== DIS3L2 DIS3-like exonuclease 2, Gallus gallus ==

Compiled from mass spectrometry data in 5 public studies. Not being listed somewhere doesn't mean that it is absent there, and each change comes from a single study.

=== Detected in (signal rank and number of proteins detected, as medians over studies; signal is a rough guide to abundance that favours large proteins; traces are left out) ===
bursa of Fabricius (Gallus gallus with Reticuloendotheliosis virus)  #1400 of 5600 (1 study)
DT40 cells  #3100 of 6100 (1 study)
midbrain  #3400 of 5800 (1 study)
liver  #3400 of 5300 (1 study)
chondrogenic micromass culture  #3900 of 5900 (1 study)